Npr1 Atrial natriuretic peptide receptor 1 in Mus musculus

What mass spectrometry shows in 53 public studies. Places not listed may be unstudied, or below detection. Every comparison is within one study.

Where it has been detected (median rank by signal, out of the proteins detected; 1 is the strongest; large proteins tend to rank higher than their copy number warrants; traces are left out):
• glomeruli; #460 of 9700 (1 study)
• liver endothelial cells; #410 of 4100 (1 study)
• kidney glomerulus; #940 of 8800 (1 study)
• podocytes; #630 of 3500 (1 study)
• liver sinusoidal endothelial cells; #1000 of 6500 (1 study)
• glomerular endothelial cells; #1100 of 4000 (1 study)
• visceral adipose tissue; #1800 of 8700 (1 study)
• subcutaneous adipose tissue; #1800 of 8700 (1 study)
• cortical GFP-negative cells; #1400 of 4700 (1 study)
• glomerulus; #1400 of 4200 (5 studies, 730 to 3000)
• gonadal white adipocytes; #2000 of 7600 (1 study)
• aorta; #1600 of 4400 (3 studies, 1100 to 2900)
• femur; #1900 of 6200 (1 study)
• mesangial cells; #1500 of 3500 (1 study)
• thoracic aorta; #2300 of 7900 (1 study)
• testis; #2300 of 6600 (6 studies, 1700 to 4800)
• aortic root; #1600 of 2400 (1 study)
• pelvis; #2700 of 6100 (1 study)
• lung; #2900 of 6300 (11 studies, middle half 2300 to 3700)
• bEnd.3 cells; #2700 of 5300 (2 studies, 2300 to 3200)
• brown adipose tissue; #2900 of 6000 (3 studies, 2200 to 3200)
• ovary; #3800 of 6900 (2 studies, 2400 to 5300)
• forearm bone; #4000 of 6400 (1 study)
• kidney; #4500 of 7900 (3 studies, 4200 to 5200)
• brain endothelial cells; #4600 of 7200 (1 study)
• MIN6 cells; #5100 of 8300 (1 study)
• spinal cord stem cell cultures; #5000 of 7700 (1 study)
• liver; #5600 of 9600 (2 studies, 5600 to 5700)
• brain; #6700 of 11000 (1 study)

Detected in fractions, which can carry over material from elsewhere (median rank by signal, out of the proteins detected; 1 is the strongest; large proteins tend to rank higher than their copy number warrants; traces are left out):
• lung, integral membranes; #520 of 2200 (1 study)

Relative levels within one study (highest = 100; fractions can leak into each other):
• podocytes 100, glomerular endothelial cells 45, mesangial cells 25
• kidney 100, liver 83, brain 54

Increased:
• Compound 27 Elovl1 inhibitor (5 days) vs vehicle [cytoplasmic fraction of bone marrow cells from INR leukemic mice co-cultured with bone marrow endothelial cells]: 1.6x (n=3)
• Compound 27 Elovl1 inhibitor (7 days) vs vehicle [membrane fraction of bone marrow cells from INR leukemic mice co-cultured with bone marrow endothelial cells]: 1.9x (n=3)
• high-fat diet vs normal chow diet [interscapular brown adipose tissue of mice]: 1.4x (n=4)

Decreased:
• obese vs lean mice, ultracentrifugation-isolated AdEVs [adipocyte-derived extracellular vesicles from epididymal white adipose tissue of male C57BL/6J mice, isolated by ultracentrifugation]: 2x (n=4)
• Mtch2 siRNA knockdown vs control siRNA [mitochondria isolated from immortalized mouse brown adipocytes differentiated in culture]: 1.6x (n=4)
• anti-THSD7A IgG vs control IgG, in wild-type mice [isolated glomeruli of mice]: 1.7x (n=7)
• hepatocyte Tsc1 knockout with RagA GTP vs wild type [livers of adult female mice after 24 h fasting]: 1.5x (n=4)
• bleomycin-induced fibrosis at day 28 vs healthy day 0 [lung tissue of mice]: 1.6x (n=4)
• bleomycin vs saline, in Vcan heterozygous mice [lung tissue of mice]: 1.8x (n=3)

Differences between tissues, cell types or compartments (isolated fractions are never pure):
• cerebellum vs hippocampus, males [Mus musculus synaptic membranes]: 2.9x lower (n=4)
• kidney vs brain [Mus musculus]: 1.8x higher (n=2)
• lung vs kidney [Mus musculus]: quantified only in lung (n=3)
• lung vs liver, ZT7 [Mus musculus nuclear extract]: 4.2x higher (n=3)
• mesangial cells vs endothelial cells [Mus musculus]: 1.8x lower (n=5)
• podocytes vs endothelial cells [Mus musculus]: 2.1x higher (n=5)